# Putative paraflagellar rod protein (C4B63_56g95), Trypanosoma cruzi

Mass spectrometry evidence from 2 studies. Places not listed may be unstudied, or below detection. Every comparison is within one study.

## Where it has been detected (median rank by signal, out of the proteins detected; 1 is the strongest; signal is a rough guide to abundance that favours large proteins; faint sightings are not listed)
- trypomastigotes [#1200 of 2300 (1 study)]

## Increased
- Trypanosoma cruzi Sylvio X10 metacyclic trypomastigotes purified from culture vs Trypanosoma cruzi Sylvio X10 epimastigotes from axenic culture; metacyclic trypomastigotes vs epimastigotes: 1.8-fold (n=4)
- Trypanosoma cruzi Sylvio X10 cell culture-derived trypomastigotes from infected H9-C2 cardiomyocyte cultures vs Trypanosoma cruzi Sylvio X10 epimastigotes from axenic culture; cell-derived trypomastigotes vs epimastigotes: 1.6-fold (n=4)